**BAT5, abhydrolase domain containing 16A, Sus scrofa**

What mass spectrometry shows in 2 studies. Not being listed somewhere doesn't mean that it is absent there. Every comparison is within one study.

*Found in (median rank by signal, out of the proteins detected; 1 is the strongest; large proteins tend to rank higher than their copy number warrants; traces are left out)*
heart: no. 930 of 1400 (1 study)
right atrium: no. 2500 of 5200 (1 study)
right ventricle: no. 2600 of 5000 (1 study)
left atrium: no. 2700 of 5200 (1 study)
left ventricle: no. 3100 of 5000 (1 study)